**Proteome of PMA-differentiated wild-type human THP-1 cells after calcium ionophore treatment (rows 1–295 of 1774)**

Wild-type THP-1 monocytic cells were differentiated overnight with PMA and then exposed for 1 h to the calcium ionophore A23187. The ionophore raises intracellular calcium and so activates calcium-dependent proteases such as calpains. Proteins were dimethyl-labelled before trypsin digestion, and a portion of the digest was analysed by LC-MS/MS as a whole-proteome measurement, taken before the N-terminal peptide enrichment used to find protease cleavage sites.

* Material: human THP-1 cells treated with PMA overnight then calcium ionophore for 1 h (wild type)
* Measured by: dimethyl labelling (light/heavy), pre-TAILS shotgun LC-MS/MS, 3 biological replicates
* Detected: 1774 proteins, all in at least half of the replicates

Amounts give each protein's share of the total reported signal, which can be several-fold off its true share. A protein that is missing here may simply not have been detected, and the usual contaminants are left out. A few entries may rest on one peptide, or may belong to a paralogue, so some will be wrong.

| rank | symbol | protein name | abundance (%) |
| --- | --- | --- | --- |
| 1 | ACTB | Actin, cytoplasmic 1 | 9.6 |
| 2 | H3C1/H3-4/H3-5 | Histone H3.1 | 5.3 |
| 3 | H4C1 | Histone H4 | 4.3 |
| 4 | HSPA8 | Heat shock cognate 71 kDa protein | 2.3 |
| 5 | PTMA | Prothymosin alpha | 2 |
| 6 | PPIA/PPIAL4F/PPIAL4C/… | Peptidyl-prolyl cis-trans isomerase A | 1.3 |
| 7 | EEF1A1/EEF1A1P5/EEF1A2 | Elongation factor 1-alpha 1 | 1.3 |
| 8 | ALDOA | Fructose-bisphosphate aldolase A | 1.3 |
| 9 | PKM | Pyruvate kinase PKM | 1.2 |
| 10 | ENO1/ENO3 | Alpha-enolase | 1.1 |
| 11 | ACTC1/ACTG2/ACTA1/… | Actin, alpha cardiac muscle 1 | 1 |
| 12 | TPM3 | Tropomyosin alpha-3 chain | 0.92 |
| 13 | RPS27A | Ubiquitin-ribosomal protein eS31 fusion protein | 0.89 |
| 14 | HSPA5 | Endoplasmic reticulum chaperone BiP | 0.86 |
| 15 | VIM/DES | Vimentin | 0.81 |
| 16 | YBX1/YBX2 | Y-box-binding protein 1 | 0.79 |
| 17 | CFL1 | Cofilin-1 | 0.76 |
| 18 | MYH9/MYH10 | Myosin-9 | 0.75 |
| 19 | HNRNPU | Heterogeneous nuclear ribonucleoprotein U | 0.72 |
| 20 | HSPD1 | 60 kDa heat shock protein, mitochondrial | 0.7 |
| 21 | HSP90AB1/HSP90AB3P | Heat shock protein HSP 90-beta | 0.7 |
| 22 | TUBA1B/TUBA1A/TUBA8/… | Tubulin alpha-1B chain | 0.69 |
| 23 | MSN | Moesin | 0.69 |
| 24 | P4HB | Protein disulfide-isomerase | 0.69 |
| 25 | MKI67 | Proliferation marker protein Ki-67 | 0.67 |
| 26 | HNRNPA1/HNRNPA1L2 | Heterogeneous nuclear ribonucleoprotein A1 | 0.56 |
| 27 | NME2 | Nucleoside diphosphate kinase B | 0.55 |
| 28 | ATP5F1A | ATP synthase F(1) complex subunit alpha, mitochondrial | 0.53 |
| 29 | CORO1A/NUCB1 | Coronin-1A | 0.52 |
| 30 | RNH1 | Ribonuclease inhibitor | 0.52 |
| 31 | PGK1/PGK2 | Phosphoglycerate kinase 1 | 0.5 |
| 32 | TAGLN2 | Transgelin-2 | 0.49 |
| 33 | ACTN4 | Alpha-actinin-4 | 0.49 |
| 34 | HSPB1 | Heat shock protein beta-1 | 0.49 |
| 35 | LMNA | Prelamin-A/C | 0.47 |
| 36 | FABP5 | Fatty acid-binding protein 5 | 0.46 |
| 37 | HNRNPA3 | Heterogeneous nuclear ribonucleoprotein A3 | 0.46 |
| 38 | GSN | Gelsolin | 0.45 |
| 39 | S100A11 | Protein S100-A11 | 0.44 |
| 40 | HNRNPC | Heterogeneous nuclear ribonucleoproteins C1/C2 | 0.44 |
| 41 | PGAM1/PGAM4/PGAM2 | Phosphoglycerate mutase 1 | 0.37 |
| 42 | H1-4/H1-2/H1-3 | Histone H1.4 | 0.37 |
| 43 | HSP90AA1 | Heat shock protein HSP 90-alpha | 0.36 |
| 44 | RPS20 | Small ribosomal subunit protein uS10 | 0.36 |
| 45 | CA2 | Carbonic anhydrase 2 | 0.36 |
| 46 | TUBB | Tubulin beta chain | 0.35 |
| 47 | HNRNPK | Heterogeneous nuclear ribonucleoprotein K | 0.35 |
| 48 | STMN1 | Stathmin | 0.33 |
| 49 | LMNB1 | Lamin-B1 | 0.33 |
| 50 | H2AC25/H2AC4/H2AZ2/… | Histone H2A type 3 | 0.33 |
| 51 | EEF2 | Elongation factor 2 | 0.33 |
| 52 | ACTR2 | Actin-related protein 2 | 0.32 |
| 53 | LCP1 | Plastin-2 | 0.32 |
| 54 | CAPZB | F-actin-capping protein subunit beta | 0.31 |
| 55 | GLO1 | Lactoylglutathione lyase | 0.3 |
| 56 | VCP | Transitional endoplasmic reticulum ATPase | 0.3 |
| 57 | NOTCH1 | Neurogenic locus notch homolog protein 1 | 0.28 |
| 58 | LGALS1 | Galectin-1 | 0.28 |
| 59 | HNRNPA2B1 | Heterogeneous nuclear ribonucleoproteins A2/B1 | 0.27 |
| 60 | XRCC6 | X-ray repair cross-complementing protein 6 | 0.27 |
| 61 | GDI2 | Rab GDP dissociation inhibitor beta | 0.26 |
| 62 | PTBP1 | Polypyrimidine tract-binding protein 1 | 0.26 |
| 63 | TALDO1 | Transaldolase | 0.26 |
| 64 | TUBB4B/TUBB8B/TUBB1 | Tubulin beta-4B chain | 0.24 |
| 65 | CAT | Catalase | 0.23 |
| 66 | RPL8 | Large ribosomal subunit protein uL2 | 0.23 |
| 67 | SERBP1 | SERPINE1 mRNA-binding protein 1 | 0.22 |
| 68 | PDIA6 | Protein disulfide-isomerase A6 | 0.22 |
| 69 | PDIA3 | Protein disulfide-isomerase A3 | 0.21 |
| 70 | STIP1 | Stress-induced-phosphoprotein 1 | 0.21 |
| 71 | CCT2 | T-complex protein 1 subunit beta | 0.21 |
| 72 | TLN1 | Talin-1 | 0.2 |
| 73 | PRKDC | DNA-dependent protein kinase catalytic subunit | 0.2 |
| 74 | CLTC/CLTCL1 | Clathrin heavy chain 1 | 0.2 |
| 75 | SFPQ | Splicing factor, proline- and glutamine-rich | 0.2 |
| 76 | HSPA9 | Stress-70 protein, mitochondrial | 0.2 |
| 77 | HSP90B1/HSP90B2P | Endoplasmin | 0.2 |
| 78 | ATP5F1B | ATP synthase F(1) complex subunit beta, mitochondrial | 0.19 |
| 79 | SLC22A13 | Solute carrier family 22 member 13 | 0.19 |
| 80 | ANXA2/ANXA2P2 | Annexin A2 | 0.19 |
| 81 | HNRNPM | Heterogeneous nuclear ribonucleoprotein M | 0.18 |
| 82 | RPS6 | Small ribosomal subunit protein eS6 | 0.18 |
| 83 | GPX1 | Glutathione peroxidase 1 | 0.18 |
| 84 | RPL18 | Large ribosomal subunit protein eL18 | 0.18 |
| 85 | HSPA1A/HSPA1B/HSPA1L | Heat shock 70 kDa protein 1A | 0.18 |
| 86 | RPS4X | Small ribosomal subunit protein eS4, X isoform | 0.18 |
| 87 | RPL27 | Large ribosomal subunit protein eL27 | 0.17 |
| 88 | YWHAZ | 14-3-3 protein zeta/delta | 0.17 |
| 89 | RPS17 | Small ribosomal subunit protein eS17 | 0.17 |
| 90 | TRIM28 | Transcription intermediary factor 1-beta | 0.17 |
| 91 | GMFG | Glia maturation factor gamma | 0.17 |
| 92 | ITGB2 | Integrin beta-2 | 0.17 |
| 93 | SYNCRIP | Heterogeneous nuclear ribonucleoprotein Q | 0.17 |
| 94 | VARS1 | Valine--tRNA ligase | 0.16 |
| 95 | ACTN1 | Alpha-actinin-1 | 0.16 |
| 96 | FASN | Fatty acid synthase | 0.16 |
| 97 | TPM4/TPM2 | Tropomyosin alpha-4 chain | 0.16 |
| 98 | ACTR3/ACTR3B/ACTR3C | Actin-related protein 3 | 0.16 |
| 99 | PFN1 | Profilin-1 | 0.16 |
| 100 | RPL27A | Large ribosomal subunit protein uL15 | 0.15 |
| 101 | RPL11 | Large ribosomal subunit protein uL5 | 0.15 |
| 102 | PPT1 | Palmitoyl-protein thioesterase 1 | 0.15 |
| 103 | VASP | Vasodilator-stimulated phosphoprotein | 0.15 |
| 104 | ANXA6 | Annexin A6 | 0.15 |
| 105 | YWHAB | 14-3-3 protein beta/alpha | 0.15 |
| 106 | RAN | GTP-binding nuclear protein Ran | 0.14 |
| 107 | PDZD7 | PDZ domain-containing protein 7 | 0.14 |
| 108 | HMGA1 | High mobility group protein HMG-I/HMG-Y | 0.14 |
| 109 | DBI | Acyl-CoA-binding protein | 0.14 |
| 110 | RPS11 | Small ribosomal subunit protein uS17 | 0.14 |
| 111 | GPI | Glucose-6-phosphate isomerase | 0.14 |
| 112 | TBCA | Tubulin-specific chaperone A | 0.14 |
| 113 | UBE2N/UBE2NL | Ubiquitin-conjugating enzyme E2 N | 0.13 |
| 114 | NONO | Non-POU domain-containing octamer-binding protein | 0.13 |
| 115 | EIF4A1 | Eukaryotic initiation factor 4A-I | 0.13 |
| 116 | RPL13A/RPL13AP3 | Large ribosomal subunit protein uL13 | 0.13 |
| 117 | HNRNPL | Heterogeneous nuclear ribonucleoprotein L | 0.13 |
| 118 | HMGN2 | Non-histone chromosomal protein HMG-17 | 0.13 |
| 119 | KHSRP | Far upstream element-binding protein 2 | 0.13 |
| 120 | HSPE1 | 10 kDa heat shock protein, mitochondrial | 0.13 |
| 121 | YWHAG | 14-3-3 protein gamma | 0.13 |
| 122 | RPL10/RPL10L | Large ribosomal subunit protein uL16 | 0.13 |
| 123 | ANXA4 | Annexin A4 | 0.13 |
| 124 | DDX17 | Probable ATP-dependent RNA helicase DDX17 | 0.13 |
| 125 | S100A4 | Protein S100-A4 | 0.13 |
| 126 | EEF1D | Elongation factor 1-delta | 0.13 |
| 127 | GANAB | Neutral alpha-glucosidase AB | 0.13 |
| 128 | SOD1 | Superoxide dismutase [Cu-Zn] | 0.13 |
| 129 | RPS7 | Small ribosomal subunit protein eS7 | 0.13 |
| 130 | HNRNPDL | Heterogeneous nuclear ribonucleoprotein D-like | 0.13 |
| 131 | CCT8 | T-complex protein 1 subunit theta | 0.12 |
| 132 | FUS | RNA-binding protein FUS | 0.12 |
| 133 | SLC25A5 | ADP/ATP translocase 2 | 0.12 |
| 134 | HINT1 | Adenosine 5'-monophosphoramidase HINT1 | 0.12 |
| 135 | ARHGDIA | Rho GDP-dissociation inhibitor 1 | 0.12 |
| 136 | PSMA1 | Proteasome subunit alpha type-1 | 0.12 |
| 137 | SF1 | Splicing factor 1 | 0.12 |
| 138 | ARPC4 | Actin-related protein 2/3 complex subunit 4 | 0.12 |
| 139 | RPL23A | Large ribosomal subunit protein uL23 | 0.11 |
| 140 | ERH | Enhancer of rudimentary homolog | 0.11 |
| 141 | DDX39A | ATP-dependent RNA helicase DDX39A | 0.11 |
| 142 | JAKMIP1 | Janus kinase and microtubule-interacting protein 1 | 0.11 |
| 143 | NASP | Nuclear autoantigenic sperm protein | 0.11 |
| 144 | AK2 | Adenylate kinase 2, mitochondrial | 0.11 |
| 145 | DYNC1H1 | Cytoplasmic dynein 1 heavy chain 1 | 0.11 |
| 146 | RPL7A | Large ribosomal subunit protein eL8 | 0.11 |
| 147 | HCLS1 | Hematopoietic lineage cell-specific protein | 0.11 |
| 148 | CANX | Calnexin | 0.11 |
| 149 | CDC73 | Parafibromin | 0.11 |
| 150 | CAPZA1 | F-actin-capping protein subunit alpha-1 | 0.11 |
| 151 | FUBP1 | Far upstream element-binding protein 1 | 0.11 |
| 152 | IDH2 | Isocitrate dehydrogenase [NADP], mitochondrial | 0.11 |
| 153 | RPL19 | Large ribosomal subunit protein eL19 | 0.11 |
| 154 | RPL4 | Large ribosomal subunit protein uL4 | 0.11 |
| 155 | COPA | Coatomer subunit alpha | 0.11 |
| 156 | RPS21 | Small ribosomal subunit protein eS21 | 0.11 |
| 157 | CDC37 | Hsp90 co-chaperone Cdc37 | 0.1 |
| 158 | RPS19 | Small ribosomal subunit protein eS19 | 0.1 |
| 159 | H3C15 | Histone H3.2 | 0.1 |
| 160 | IQGAP1 | Ras GTPase-activating-like protein IQGAP1 | 0.1 |
| 161 | ANXA1 | Annexin A1 | 0.1 |
| 162 | ARPC2 | Actin-related protein 2/3 complex subunit 2 | 0.1 |
| 163 | PRDX4 | Peroxiredoxin-4 | 0.1 |
| 164 | SF3B1 | Splicing factor 3B subunit 1 | 0.099 |
| 165 | PARP1 | Poly [ADP-ribose] polymerase 1 | 0.099 |
| 166 | HYOU1 | Hypoxia up-regulated protein 1 | 0.099 |
| 167 | PRKCSH | Glucosidase 2 subunit beta | 0.097 |
| 168 | EEF1G | Elongation factor 1-gamma | 0.097 |
| 169 | C3 | Complement C3 | 0.097 |
| 170 | DPF1 | Zinc finger protein neuro-d4 | 0.097 |
| 171 | ILF3/STRBP | Interleukin enhancer-binding factor 3 | 0.096 |
| 172 | SET | Protein SET | 0.096 |
| 173 | CCT3 | T-complex protein 1 subunit gamma | 0.096 |
| 174 | PRDX2 | Peroxiredoxin-2 | 0.095 |
| 175 | SUB1 | Activated RNA polymerase II transcriptional coactivator p15 | 0.095 |
| 176 | FSCN1 | Fascin | 0.094 |
| 177 | RANBP1 | Ran-specific GTPase-activating protein | 0.094 |
| 178 | RPL5 | Large ribosomal subunit protein uL18 | 0.093 |
| 179 | HNRNPF | Heterogeneous nuclear ribonucleoprotein F | 0.093 |
| 180 | NUDC | Nuclear migration protein nudC | 0.092 |
| 181 | CNPY3 | Protein canopy homolog 3 | 0.089 |
| 182 | CCT7 | T-complex protein 1 subunit eta | 0.088 |
| 183 | RAC2 | Ras-related C3 botulinum toxin substrate 2 | 0.088 |
| 184 | DDX5 | Probable ATP-dependent RNA helicase DDX5 | 0.088 |
| 185 | MTHFD1 | C-1-tetrahydrofolate synthase, cytoplasmic | 0.086 |
| 186 | FRMPD3 | FERM and PDZ domain-containing protein 3 | 0.086 |
| 187 | MDH1 | Malate dehydrogenase, cytoplasmic | 0.085 |
| 188 | ANP32A | Acidic leucine-rich nuclear phosphoprotein 32 family member A | 0.085 |
| 189 | MACROH2A1 | Core histone macro-H2A.1 | 0.085 |
| 190 | CLIC1 | Chloride intracellular channel protein 1 | 0.085 |
| 191 | PARK7 | Parkinson disease protein 7 | 0.085 |
| 192 | ACLY | ATP-citrate synthase | 0.084 |
| 193 | RCC2 | Protein RCC2 | 0.083 |
| 194 | SSB | Lupus La protein | 0.082 |
| 195 | HLA-A | HLA class I histocompatibility antigen, A alpha chain | 0.081 |
| 196 | CALR | Calreticulin | 0.081 |
| 197 | RPL35 | Large ribosomal subunit protein uL29 | 0.081 |
| 198 | DHX9 | ATP-dependent RNA helicase A | 0.081 |
| 199 | GSTP1 | Glutathione S-transferase P | 0.08 |
| 200 | TMPO | Lamina-associated polypeptide 2, isoform alpha | 0.08 |
| 201 | RPS15A | Small ribosomal subunit protein uS8 | 0.08 |
| 202 | MCM4 | DNA replication licensing factor MCM4 | 0.079 |
| 203 | ANXA5 | Annexin A5 | 0.079 |
| 204 | HNRNPD | Heterogeneous nuclear ribonucleoprotein D0 | 0.079 |
| 205 | RPN1 | Dolichyl-diphosphooligosaccharide--protein glycosyltransferase subunit 1 | 0.079 |
| 206 | CCT4 | T-complex protein 1 subunit delta | 0.079 |
| 207 | ENSA | Alpha-endosulfine | 0.079 |
| 208 | RHOA | Transforming protein RhoA | 0.079 |
| 209 | DDX3X | ATP-dependent RNA helicase DDX3X | 0.079 |
| 210 | MCM3 | DNA replication licensing factor MCM3 | 0.077 |
| 211 | PPIB | Peptidyl-prolyl cis-trans isomerase B | 0.077 |
| 212 | BANF1 | Barrier-to-autointegration factor | 0.077 |
| 213 | RPS18 | Small ribosomal subunit protein uS13 | 0.075 |
| 214 | IMPDH2 | Inosine-5'-monophosphate dehydrogenase 2 | 0.075 |
| 215 | SIPA1L2 | Signal-induced proliferation-associated 1-like protein 2 | 0.075 |
| 216 | PABPC1 | Polyadenylate-binding protein 1 | 0.074 |
| 217 | LRPPRC | Leucine-rich PPR motif-containing protein, mitochondrial | 0.074 |
| 218 | PDCD6IP | Programmed cell death 6-interacting protein | 0.074 |
| 219 | NPM1 | Nucleophosmin | 0.074 |
| 220 | UBE2V2 | Ubiquitin-conjugating enzyme E2 variant 2 | 0.073 |
| 221 | PGAP4 | GPI-N-acetylgalactosamine transferase PGAP4 | 0.073 |
| 222 | UBE2V1 | Ubiquitin-conjugating enzyme E2 variant 1 | 0.073 |
| 223 | UBE2L3/UBE2L5 | Ubiquitin-conjugating enzyme E2 L3 | 0.073 |
| 224 | PPIH | Peptidyl-prolyl cis-trans isomerase H | 0.073 |
| 225 | RPL7 | Large ribosomal subunit protein uL30 | 0.072 |
| 226 | KPNB1 | Importin subunit beta-1 | 0.072 |
| 227 | PNP | Purine nucleoside phosphorylase | 0.072 |
| 228 | RPS3 | Small ribosomal subunit protein uS3 | 0.071 |
| 229 | PHGDH | D-3-phosphoglycerate dehydrogenase | 0.071 |
| 230 | ERP44 | Endoplasmic reticulum resident protein 44 | 0.07 |
| 231 | UBA1 | Ubiquitin-like modifier-activating enzyme 1 | 0.069 |
| 232 | EFHD2 | EF-hand domain-containing protein D2 | 0.069 |
| 233 | HSPH1 | Heat shock protein 105 kDa | 0.069 |
| 234 | RPL6 | Large ribosomal subunit protein eL6 | 0.069 |
| 235 | HNRNPH1 | Heterogeneous nuclear ribonucleoprotein H | 0.068 |
| 236 | AARS1 | Alanine--tRNA ligase, cytoplasmic | 0.068 |
| 237 | LSM5 | U6 snRNA-associated Sm-like protein LSm5 | 0.068 |
| 238 | RUVBL2 | RuvB-like 2 | 0.068 |
| 239 | TCP1 | T-complex protein 1 subunit alpha | 0.067 |
| 240 | EIF4G1 | Eukaryotic translation initiation factor 4 gamma 1 | 0.067 |
| 241 | LDHA | L-lactate dehydrogenase A chain | 0.067 |
| 242 | GSTO1 | Glutathione S-transferase omega-1 | 0.067 |
| 243 | CDV3 | Protein CDV3 homolog | 0.067 |
| 244 | CTPS1 | CTP synthase 1 | 0.067 |
| 245 | GNB1 | Guanine nucleotide-binding protein G(I)/G(S)/G(T) subunit beta-1 | 0.066 |
| 246 | HSPA4 | Heat shock 70 kDa protein 4 | 0.065 |
| 247 | H2AC7 | Histone H2A type 1-D | 0.065 |
| 248 | HDLBP | Vigilin | 0.065 |
| 249 | TKT | Transketolase | 0.065 |
| 250 | SNRNP70 | U1 small nuclear ribonucleoprotein 70 kDa | 0.064 |
| 251 | PRDX6 | Peroxiredoxin-6 | 0.064 |
| 252 | CPNE1 | Copine-1 | 0.064 |
| 253 | TPI1 | Triosephosphate isomerase | 0.064 |
| 254 | ATP1A1/ATP1A3/ATP1A2 | Sodium/potassium-transporting ATPase subunit alpha-1 | 0.064 |
| 255 | RAP1B | Ras-related protein Rap-1b | 0.063 |
| 256 | SHMT2 | Serine hydroxymethyltransferase, mitochondrial | 0.062 |
| 257 | ATP6V1B2/ATP6V1B1 | V-type proton ATPase subunit B, brain isoform | 0.062 |
| 258 | ACAT2 | Acetyl-CoA acetyltransferase, cytosolic | 0.061 |
| 259 | SAMHD1 | Deoxynucleoside triphosphate triphosphohydrolase SAMHD1 | 0.061 |
| 260 | SND1 | Staphylococcal nuclease domain-containing protein 1 | 0.06 |
| 261 | PDIA4 | Protein disulfide-isomerase A4 | 0.06 |
| 262 | EIF4E | Eukaryotic translation initiation factor 4E | 0.06 |
| 263 | H3-3A | Histone H3.3 | 0.06 |
| 264 | EIF4A2 | Eukaryotic initiation factor 4A-II | 0.06 |
| 265 | HNRNPAB | Heterogeneous nuclear ribonucleoprotein A/B | 0.059 |
| 266 | CELA3A | Chymotrypsin-like elastase family member 3A | 0.059 |
| 267 | NCL | Nucleolin | 0.059 |
| 268 | SLC25A3 | Solute carrier family 25 member 3 | 0.059 |
| 269 | SF3B2 | Splicing factor 3B subunit 2 | 0.059 |
| 270 | TPD52L2 | Tumor protein D54 | 0.059 |
| 271 | EIF4B | Eukaryotic translation initiation factor 4B | 0.059 |
| 272 | RPL31 | Large ribosomal subunit protein eL31 | 0.059 |
| 273 | GART | Trifunctional purine biosynthetic protein adenosine-3 | 0.059 |
| 274 | ARHGDIB | Rho GDP-dissociation inhibitor 2 | 0.059 |
| 275 | ZMPSTE24 | CAAX prenyl protease 1 homolog | 0.058 |
| 276 | DNAJC8 | DnaJ homolog subfamily C member 8 | 0.058 |
| 277 | PHB2 | Prohibitin-2 | 0.058 |
| 278 | SARNP/DNAJC14 | SAP domain-containing ribonucleoprotein | 0.058 |
| 279 | S100A8 | Protein S100-A8 | 0.058 |
| 280 | NAP1L4 | Nucleosome assembly protein 1-like 4 | 0.057 |
| 281 | RPL18A | Large ribosomal subunit protein eL20 | 0.057 |
| 282 | ARPC5 | Actin-related protein 2/3 complex subunit 5 | 0.056 |
| 283 | ANPEP | Aminopeptidase N | 0.056 |
| 284 | TMED9 | Transmembrane emp24 domain-containing protein 9 | 0.056 |
| 285 | HADHA | Trifunctional enzyme subunit alpha, mitochondrial | 0.056 |
| 286 | TMEM225B | Transmembrane protein 225B | 0.055 |
| 287 | RPS9 | Small ribosomal subunit protein uS4 | 0.055 |
| 288 | PGM2 | Phosphopentomutase | 0.055 |
| 289 | CCAR2 | Cell cycle and apoptosis regulator protein 2 | 0.055 |
| 290 | ERP29 | Endoplasmic reticulum resident protein 29 | 0.055 |
| 291 | NAP1L1 | Nucleosome assembly protein 1-like 1 | 0.054 |
| 292 | RPL13 | Large ribosomal subunit protein eL13 | 0.053 |
| 293 | MAT2A/MAT1A | S-adenosylmethionine synthase isoform type-2 | 0.053 |
| 294 | SQOR | Sulfide:quinone oxidoreductase, mitochondrial | 0.052 |
| 295 | LRWD1 | Leucine-rich repeat and WD repeat-containing protein 1 | 0.052 |

Histones H3 and H4 rank just behind actin. Glycolytic enzymes (aldolase A, pyruvate kinase, enolase, phosphoglycerate kinase) and chaperones such as HSC70, BiP and HSP60 also sit near the top.